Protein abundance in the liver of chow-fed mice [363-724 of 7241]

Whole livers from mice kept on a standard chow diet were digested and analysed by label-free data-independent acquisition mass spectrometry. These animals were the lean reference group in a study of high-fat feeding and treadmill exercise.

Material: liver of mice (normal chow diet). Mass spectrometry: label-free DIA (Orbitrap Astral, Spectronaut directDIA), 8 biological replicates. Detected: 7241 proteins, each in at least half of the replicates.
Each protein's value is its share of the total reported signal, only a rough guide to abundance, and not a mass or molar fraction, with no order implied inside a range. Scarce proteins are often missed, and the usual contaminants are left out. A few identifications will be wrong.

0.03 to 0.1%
symbol,protein name
Aacs,Acetoacetyl-CoA synthetase
Aass,"Alpha-aminoadipic semialdehyde synthase, mitochondrial"
Abcb11,Bile salt export pump
Acaa1a,"3-ketoacyl-CoA thiolase A, peroxisomal"
Acaca,Acetyl-CoA carboxylase 1
Acad10,Acyl-CoA dehydrogenase family member 10
Acad11,Acyl-CoA dehydrogenase family member 11
Acad8,"Isobutyryl-CoA dehydrogenase, mitochondrial"
Acadvl,"Very long-chain specific acyl-CoA dehydrogenase, mitochondrial"
Acot1,Acyl-coenzyme A thioesterase 1
Acox2,Peroxisomal acyl-coenzyme A oxidase 2
Acsm3,"Acyl-coenzyme A synthetase ACSM3, mitochondrial"
Acsm5,"Acyl-coenzyme A synthetase ACSM5, mitochondrial"
Actn1,Alpha-actinin-1
Actn4,Alpha-actinin-4
Acy3,N-acyl-aromatic-L-amino acid amidohydrolase (carboxylate-forming)
Adh5,Alcohol dehydrogenase class-3
Afg2a,ATPase family gene 2 protein homolog A
Agmat,"Guanidino acid hydrolase, mitochondrial"
Agxt,Alanine--glyoxylate aminotransferase
Agxt2,"Alanine--glyoxylate aminotransferase 2, mitochondrial"
Ahsa1,Activator of 90 kDa heat shock protein ATPase homolog 1
Aifm1,"Apoptosis-inducing factor 1, mitochondrial"
Ak5,Adenylate kinase isoenzyme 5
Akr1d1,Aldo-keto reductase family 1 member D1
Akr1e2,"1,5-anhydro-D-fructose reductase"
Akr7a2,Aflatoxin B1 aldehyde reductase member 2
Alad,Delta-aminolevulinic acid dehydratase
Aldh1a2,Retinal dehydrogenase 2
Aldh1b1,"Aldehyde dehydrogenase X, mitochondrial"
Aldh5a1,"Succinate-semialdehyde dehydrogenase, mitochondrial"
Aldoa,Fructose-bisphosphate aldolase A
Amacr,Alpha-methylacyl-CoA racemase
Amdhd1,Probable imidazolonepropionase
Anxa7,Annexin A7
Ap2a1,AP-2 complex subunit alpha-1
Apob,Apolipoprotein B-100
Apoc1,Apolipoprotein C-I
Apoe,Apolipoprotein E
Arcn1,Coatomer subunit delta
Arf6,ADP-ribosylation factor 6
Arpc4,Actin-related protein 2/3 complex subunit 4
Aspdh,Aspartate dehydrogenase domain-containing protein
Atad3a,ATPase family AAA domain-containing protein 3A
Atox1,Copper transport protein ATOX1
Atp1a1,Sodium/potassium-transporting ATPase subunit alpha-1
Atp1b1,Sodium/potassium-transporting ATPase subunit beta-1
Atp5me,"ATP synthase F(0) complex subunit e, mitochondrial"
Atp5pb,"ATP synthase peripheral stalk subunit b, mitochondrial"
Atp5pd,"ATP synthase peripheral stalk subunit d, mitochondrial"
Atp5pf,"ATP synthase peripheral stalk subunit F6, mitochondrial"
Baat,Bile acid-CoA:amino acid N-acyltransferase
Bbox1,Gamma-butyrobetaine dioxygenase
Blvrb,Flavin reductase (NADPH)
C1qbp,"Complement component 1 Q subcomponent-binding protein, mitochondrial"
C3,Complement C3
Ca2,Carbonic anhydrase 2
Ca5a,"Carbonic anhydrase 5A, mitochondrial"
Calm1/Calm2/Calm3,Calmodulin-1
Cand1,Cullin-associated NEDD8-dissociated protein 1
Cbr1,Carbonyl reductase [NADPH] 1
Cct2,T-complex protein 1 subunit beta
Cct3,T-complex protein 1 subunit gamma
Cct4,T-complex protein 1 subunit delta
Cct5,T-complex protein 1 subunit epsilon
Chdh,"Choline dehydrogenase, mitochondrial"
Cndp2,Cytosolic non-specific dipeptidase
Coasy,Bifunctional coenzyme A synthase
Col1a2,Collagen alpha-2(I) chain
Comt,Catechol O-methyltransferase
Copb2,Coatomer subunit beta'
Coq8a,"Atypical kinase COQ8A, mitochondrial"
Cox7c,"Cytochrome c oxidase subunit 7C, mitochondrial"
Cpt1a,"Carnitine O-palmitoyltransferase 1, liver isoform"
Creg1,Protein CREG1
Cyp27a1,"Sterol 26-hydroxylase, mitochondrial"
Cyp2a12,Cytochrome P450 2A12
Cyp2c37,Cytochrome P450 2C37
Cyp2c38,Cytochrome P450 2C38
Cyp2c70,Cytochrome P450 2C70
Cyp2j5,Cytochrome P450 2J5
Cyp3a13,Cytochrome P450 3A13
Cyp4f14,Leukotriene-B4 omega-hydroxylase 3
Cyp4v2,Cytochrome P450 4V2
Dad1,Dolichyl-diphosphooligosaccharide--protein glycosyltransferase subunit DAD1
Dars1,"Aspartate--tRNA ligase, cytoplasmic"
Dcps,m7GpppX diphosphatase
Dcxr,L-xylulose reductase
Ddx39b,Spliceosome RNA helicase Ddx39b
Ddx3x,ATP-dependent RNA helicase DDX3X
Ddx5,Probable ATP-dependent RNA helicase DDX5
Decr2,"Peroxisomal 2,4-dienoyl-CoA reductase [(3E)-enoyl-CoA-producing]"
Derl1,Derlin-1
Dhfr,Dihydrofolate reductase
Dhrs1,Dehydrogenase/reductase SDR family member 1
Dld,"Dihydrolipoyl dehydrogenase, mitochondrial"
Dnpep,Aspartyl aminopeptidase
Dpp4,Dipeptidyl peptidase 4
Dstn,Destrin
Ebp,"3-beta-hydroxysteroid-Delta(8),Delta(7)-isomerase"
Echdc2,"Enoyl-CoA hydratase domain-containing protein 2, mitochondrial"
Eci2,Enoyl-CoA delta isomerase 2
Eef1b,Elongation factor 1-beta
Eif3c,Eukaryotic translation initiation factor 3 subunit C
Eif4g1,Eukaryotic translation initiation factor 4 gamma 1
Eif5,Eukaryotic translation initiation factor 5
Endog,"Endonuclease G, mitochondrial"
Enpep,Glutamyl aminopeptidase
Entpd5,Ectonucleoside triphosphate diphosphohydrolase 5
Eprs1,Bifunctional glutamate/proline--tRNA ligase
Erp29,Endoplasmic reticulum resident protein 29
Esd,S-formylglutathione hydrolase
Ethe1,"Persulfide dioxygenase ETHE1, mitochondrial"
Fam162a,Protein FAM162A
Farsb,Phenylalanine--tRNA ligase beta subunit
Fau,Ubiquitin-like FUBI-ribosomal protein eS30 fusion protein
Fdps,Farnesyl pyrophosphate synthase
Fga,Fibrinogen alpha chain
Fgb,Fibrinogen beta chain
Galk1,Galactokinase
Galm,Galactose mutarotase
Gamt,Guanidinoacetate N-methyltransferase
Ganab,Neutral alpha-glucosidase AB
Gc,Vitamin D-binding protein
Gchfr,GTP cyclohydrolase 1 feedback regulatory protein
Gckr,Glucokinase regulatory protein
Gda,Guanine deaminase
Gldc,"Glycine dehydrogenase (decarboxylating), mitochondrial"
Glod4,Glyoxalase domain-containing protein 4
Glrx,Glutaredoxin-1
Gls2,"Glutaminase liver isoform, mitochondrial"
Glyctk,Glycerate kinase
Gm4952,Glycine N-acyltransferase-like protein
Gne,Bifunctional UDP-N-acetylglucosamine 2-epimerase/N-acetylmannosamine kinase
Gpd1l,Glycerol-3-phosphate dehydrogenase 1-like protein
Gpi,Glucose-6-phosphate isomerase
Gpt,Alanine aminotransferase 1
Gpt2,Alanine aminotransferase 2
Gsta4,Glutathione S-transferase A4
Gstm6,Glutathione S-transferase Mu 6
H1-0,Histone H1.0
H2ac21,Histone H2A type 2-B
H2az1/H2az2,Histone H2A.Z
H3-5/H3-3a,Histone H3.3C
H6pd,GDH/6PGL endoplasmic bifunctional protein
Hacd3,Very-long-chain (3R)-3-hydroxyacyl-CoA dehydratase 3
Hacl1,2-hydroxyacyl-CoA lyase 1
Hagh,"Hydroxyacylglutathione hydrolase, mitochondrial"
Hal,Histidine ammonia-lyase
Hao1,2-Hydroxyacid oxidase 1
Hibch,"3-hydroxyisobutyryl-CoA hydrolase, mitochondrial"
Hint1,Adenosine 5'-monophosphoramidase HINT1
Hint2,Adenosine 5'-monophosphoramidase HINT2
Hm13,Signal peptide peptidase
Hmgcl,"Hydroxymethylglutaryl-CoA lyase, mitochondrial"
Hnrnpa2b1,Heterogeneous nuclear ribonucleoproteins A2/B1
Hnrnpa3,Heterogeneous nuclear ribonucleoprotein A3
Hnrnpf,Heterogeneous nuclear ribonucleoprotein F
Hnrnpk,Heterogeneous nuclear ribonucleoprotein K
Hprt1,Hypoxanthine-guanine phosphoribosyltransferase
Hsd17b11,Estradiol 17-beta-dehydrogenase 11
Hsd17b12,Very-long-chain 3-oxoacyl-CoA reductase
Hsd17b13,17-beta-hydroxysteroid dehydrogenase 13
Hsd3b3,3 beta-hydroxysteroid dehydrogenase/Delta 5-->4-isomerase type 3
Hspa1b/Hspa1a,Heat shock 70 kDa protein 1B
Hyou1,Hypoxia up-regulated protein 1
Iah1,Isoamyl acetate-hydrolyzing esterase 1 homolog
Iars1,"Isoleucine--tRNA ligase, cytoplasmic"
Ide,Insulin-degrading enzyme
Idi1,Isopentenyl-diphosphate Delta-isomerase 1
Ido2,"Indoleamine 2,3-dioxygenase 2"
Immt,MICOS complex subunit Mic60
Iqgap2,Ras GTPase-activating-like protein IQGAP2
Isoc2a,Isochorismatase domain-containing protein 2A
Ivd,"Isovaleryl-CoA dehydrogenase, mitochondrial"
Khk,Ketohexokinase
Krt18,"Keratin, type I cytoskeletal 18"
Krt19,"Keratin, type I cytoskeletal 19"
Kyat1,Kynurenine--oxoglutarate transaminase 1
Kynu,Kynureninase
Ldhd,"Probable D-lactate dehydrogenase, mitochondrial"
Letm1,Mitochondrial proton/calcium exchanger protein
Lipa,Lysosomal acid lipase/cholesteryl ester hydrolase
Lman1,Protein ERGIC-53
Lman2,Vesicular integral-membrane protein VIP36
Lrpprc,"Leucine-rich PPR motif-containing protein, mitochondrial"
Lta4h,Leukotriene A-4 hydrolase
Mal2,Protein MAL2
Maob,Amine oxidase [flavin-containing] B
Mettl26,Methyltransferase-like 26
Mmut,"Methylmalonyl-CoA mutase, mitochondrial"
Mogs,Mannosyl-oligosaccharide glucosidase
Mpc2,Mitochondrial pyruvate carrier 2
Mpst,3-mercaptopyruvate sulfurtransferase
Msra,Mitochondrial peptide methionine sulfoxide reductase
Mtarc1,Mitochondrial amidoxime-reducing component 1
Mtatp8,ATP synthase F(0) complex subunit 8
Mtch2,Mitochondrial carrier homolog 2
Mug1,Murinoglobulin-1
Mup20,Major urinary protein 20
Myh10,Myosin-10
Myh9,Myosin-9
Myl12b,Myosin regulatory light chain 12B
Myl6,Myosin light polypeptide 6
Nampt,Nicotinamide phosphoribosyltransferase
Nars1,"Asparagine--tRNA ligase, cytoplasmic"
Naxe,NAD(P)H-hydrate epimerase
Ndufa8,NADH dehydrogenase [ubiquinone] 1 alpha subcomplex subunit 8
Ndufa9,"NADH dehydrogenase [ubiquinone] 1 alpha subcomplex subunit 9, mitochondrial"
Ndufb10,NADH dehydrogenase [ubiquinone] 1 beta subcomplex subunit 10
Ndufb6,NADH dehydrogenase [ubiquinone] 1 beta subcomplex subunit 6
Ndufs2,"NADH dehydrogenase [ubiquinone] iron-sulfur protein 2, mitochondrial"
Ndufs7,"NADH dehydrogenase [ubiquinone] iron-sulfur protein 7, mitochondrial"
Ndufs8,"NADH dehydrogenase [ubiquinone] iron-sulfur protein 8, mitochondrial"
Ndufv1,"NADH dehydrogenase [ubiquinone] flavoprotein 1, mitochondrial"
Ndufv2,"NADH dehydrogenase [ubiquinone] flavoprotein 2, mitochondrial"
Nherf1,Na(+)/H(+) exchange regulatory cofactor NHE-RF1
Nit2,Omega-amidase NIT2
Nme1,Nucleoside diphosphate kinase A
Nqo2,Ribosyldihydronicotinamide dehydrogenase [quinone]
Ogdh,2-oxoglutarate dehydrogenase complex component E1
Ola1,Obg-like ATPase 1
Oplah,5-oxoprolinase
Pa2g4,Proliferation-associated protein 2G4
Papss2,Bifunctional 3'-phosphoadenosine 5'-phosphosulfate synthase 2
Pbld1,Phenazine biosynthesis-like domain-containing protein 1
Pcca,"Propionyl-CoA carboxylase alpha chain, mitochondrial"
Pcyt2,Ethanolamine-phosphate cytidylyltransferase
Pdha1,"Pyruvate dehydrogenase E1 component subunit alpha, somatic form, mitochondrial"
Pdia4,Protein disulfide-isomerase A4
Pdia5,Protein disulfide-isomerase A5
Pecr,Peroxisomal trans-2-enoyl-CoA reductase
Pgam2,Phosphoglycerate mutase 2
Pgls,6-phosphogluconolactonase
Pgrmc2,Membrane-associated progesterone receptor component 2
Pipox,Peroxisomal sarcosine oxidase
Pls3,Plastin-3
Pon1,Serum paraoxonase/arylesterase 1
Ppid,Peptidyl-prolyl cis-trans isomerase D
Ppp2r1a,Serine/threonine-protein phosphatase 2A 65 kDa regulatory subunit A alpha isoform
Prdx4,Peroxiredoxin-4
Prodh,"Proline dehydrogenase 1, mitochondrial"
Psma1,Proteasome subunit alpha type-1
Psma2,Proteasome subunit alpha type-2
Psma3,Proteasome subunit alpha type-3
Psma4,Proteasome subunit alpha type-4
Psma5,Proteasome subunit alpha type-5
Psma6,Proteasome subunit alpha type-6
Psma7,Proteasome subunit alpha type-7
Psmb1,Proteasome subunit beta type-1
Psmb2,Proteasome subunit beta type-2
Psmb3,Proteasome subunit beta type-3
Psmb6,Proteasome subunit beta type-6
Psmc2,26S proteasome regulatory subunit 7
Psmc3,26S proteasome regulatory subunit 6A
Psmc5,26S proteasome regulatory subunit 8
Psmc6,26S proteasome regulatory subunit 10B
Psmd11,26S proteasome non-ATPase regulatory subunit 11
Psmd2,26S proteasome non-ATPase regulatory subunit 2
Ptbp1,Polypyrimidine tract-binding protein 1
Pter,N-acetyltaurine hydrolase
Pura,Transcriptional activator protein Pur-alpha
Pxdn,Peroxidasin homolog
Pxmp2,Peroxisomal membrane protein 2
Pzp,Pregnancy zone protein
Qprt,Nicotinate-nucleotide pyrophosphorylase [carboxylating]
Rab11b,Ras-related protein Rab-11B
Rab1a,Ras-related protein Rab-1A
Rab7a,Ras-related protein Rab-7a
Rack1,Small ribosomal subunit protein RACK1
Ran,GTP-binding nuclear protein Ran
Rarres2,Retinoic acid receptor responder protein 2
Rars1,"Arginine--tRNA ligase, cytoplasmic"
Rbp4,Retinol-binding protein 4
Rdh16,Retinol dehydrogenase 16
Rmdn1,Regulator of microtubule dynamics protein 1
Rmdn3,Regulator of microtubule dynamics protein 3
Rpl10,Large ribosomal subunit protein uL16
Rpl11,Large ribosomal subunit protein uL5
Rpl13,Large ribosomal subunit protein eL13
Rpl13a,Large ribosomal subunit protein uL13
Rpl15,Large ribosomal subunit protein eL15
Rpl18a,Large ribosomal subunit protein eL20
Rpl23a,Large ribosomal subunit protein uL23
Rpl31,Large ribosomal subunit protein eL31
Rpl38,Large ribosomal subunit protein eL38
Rpl5,Large ribosomal subunit protein uL18
Rpl7a,Large ribosomal subunit protein eL8
Rpl9,Large ribosomal subunit protein uL6
Rplp1,Large ribosomal subunit protein P1
Rpn2,Dolichyl-diphosphooligosaccharide--protein glycosyltransferase subunit 2
Rps12,Small ribosomal subunit protein eS12
Rps15a,Small ribosomal subunit protein uS8
Rps17,Small ribosomal subunit protein eS17
Rps19,Small ribosomal subunit protein eS19
Rps3a,Small ribosomal subunit protein eS1
Rps7,Small ribosomal subunit protein eS7
Rps9,Small ribosomal subunit protein uS4
Sars1,"Serine--tRNA ligase, cytoplasmic"
Scrn2,Secernin-2
Sdha,"Succinate dehydrogenase [ubiquinone] flavoprotein subunit, mitochondrial"
Sdhc,"Succinate dehydrogenase cytochrome b560 subunit, mitochondrial"
Sec11a,Signal peptidase complex catalytic subunit SEC11A
Sec14l2,SEC14-like protein 2
Sec23a,Protein transport protein Sec23A
Sec61g,Protein transport protein Sec61 subunit gamma
Serpina1d,Alpha-1-antitrypsin 1-4
Serpina3m,Serine protease inhibitor A3M
Sfxn1,Sideroflexin-1
Shmt1,"Serine hydroxymethyltransferase, cytosolic"
Slc25a1,"Tricarboxylate transport protein, mitochondrial"
Slc25a11,Mitochondrial 2-oxoglutarate/malate carrier protein
Slc25a15,Mitochondrial ornithine transporter 1
Slc27a2,Long-chain fatty acid transport protein 2
Slc2a2,"Solute carrier family 2, facilitated glucose transporter member 2"
Slc4a1,Band 3 anion transport protein
Slco1b2,Solute carrier organic anion transporter family member 1B2
Sntb1,Beta-1-syntrophin
Srm,Spermidine synthase
Ssr1,Translocon-associated protein subunit alpha
St13,Hsc70-interacting protein
Stard10,START domain-containing protein 10
Stip1,Stress-induced-phosphoprotein 1
Stt3a,Dolichyl-diphosphooligosaccharide--protein glycosyltransferase subunit STT3A
Stt3b,Dolichyl-diphosphooligosaccharide--protein glycosyltransferase subunit STT3B
Sucla2,"Succinate--CoA ligase [ADP-forming] subunit beta, mitochondrial"
Sult1d1,Sulfotransferase 1 family member D1
Suox,"Sulfite oxidase, mitochondrial"
Tars1,"Threonine--tRNA ligase 1, cytoplasmic"
Tcp1,T-complex protein 1 subunit alpha
Tecr,Very-long-chain enoyl-CoA reductase
Tmem14c,Transmembrane protein 14C
Tmem205,Transmembrane protein 205
Tmt1b,Thiol S-methyltransferase TMT1B
Tpmt,Thiopurine S-methyltransferase
Tpt1,Translationally-controlled tumor protein
Trap1,"Heat shock protein 75 kDa, mitochondrial"
Ttr,Transthyretin
Tubb2a,Tubulin beta-2A chain
Tubb5,Tubulin beta-5 chain
Tufm,"Elongation factor Tu, mitochondrial"
Txndc5,Thioredoxin domain-containing protein 5
Txnl1,Thioredoxin-like protein 1
Uba1,Ubiquitin-like modifier-activating enzyme 1
Ubb/Ubc/Rps27a/…,Polyubiquitin-B
Ube2n,Ubiquitin-conjugating enzyme E2 N
Ugt1a6,UDP-glucuronosyltransferase 1A6
Ugt3a1,UDP-glucuronosyltransferase 3A1
Ugt3a2,UDP-glucuronosyltransferase 3A2
Uqcrb,Cytochrome b-c1 complex subunit 7
Uqcrc1,"Cytochrome b-c1 complex subunit 1, mitochondrial"
Uqcrc2,"Cytochrome b-c1 complex subunit 2, mitochondrial"
Uqcrq,Cytochrome b-c1 complex subunit 8
Urah,5-hydroxyisourate hydrolase
Vars1,Valine--tRNA ligase
Vcl,Vinculin
Vdac3,Non-selective voltage-gated ion channel VDAC3
Vim,Vimentin
Vwa8,von Willebrand factor A domain-containing protein 8
Xab2,Pre-mRNA-splicing factor SYF1
Xdh,Xanthine dehydrogenase/oxidase
Ywhae,14-3-3 protein epsilon